Sus scrofa PPCS (Phosphopantothenoylcysteine synthetase)

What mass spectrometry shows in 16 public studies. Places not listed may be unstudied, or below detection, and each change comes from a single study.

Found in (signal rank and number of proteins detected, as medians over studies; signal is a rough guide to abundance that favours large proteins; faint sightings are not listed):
* endometrium: no. 880 of 5100 (1 study)
* pancreas: no. 1500 of 6500 (2 studies, 990 to 2100)
* liver: no. 1200 of 3700 (2 studies)
* lung: no. 1500 of 4600 (1 study)
* caudate nucleus: no. 1600 of 5100 (1 study)
* pituitary gland: no. 1900 of 6400 (1 study)
* pancreatic ductal organoids: no. 2300 of 8300 (1 study)
* IPEC-J2 cells: no. 1100 of 2000 (1 study)
* longissimus dorsi muscle: no. 1800 of 5100 (1 study)
* lung: no. 2000 of 6100 (1 study)
* IPEC-J2 cells (Sus scrofa with Salmonella enterica): no. 1300 of 2100 (1 study)
* kidney: no. 1800 of 3300 (1 study)
* cerebral cortex: no. 2200 of 4600 (1 study)
* jejunum: no. 2100 of 3500 (1 study)
* right atrium: no. 2700 of 5200 (1 study)
* left atrium: no. 2700 of 5200 (1 study)
* right ventricle: no. 2700 of 5000 (1 study)
* left ventricle: no. 2900 of 5000 (1 study)
* anterior pituitary cells: no. 3300 of 6400 (1 study)
* cecum: no. 2400 of 3500 (1 study)

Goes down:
* longissimus dorsi muscle of large-body Lijiang pigs; 6 months vs 0 months old, large-body Lijiang pigs: 1.6-fold (n=3)